== Tc00.1047053506679.140, 40S ribosomal protein S10, putative in Trypanosoma cruzi ==

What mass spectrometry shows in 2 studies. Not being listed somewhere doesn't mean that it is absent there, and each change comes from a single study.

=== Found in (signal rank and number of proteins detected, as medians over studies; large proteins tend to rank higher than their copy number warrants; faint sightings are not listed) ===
cultured cells  no. 130 of 1900 (1 study)
epimastigotes  no. 310 of 7500 (1 study)
cultured cells  no. 200 of 1900 (1 study)
amastigotes  no. 420 of 4700 (1 study)
trypomastigotes  no. 780 of 3400 (1 study)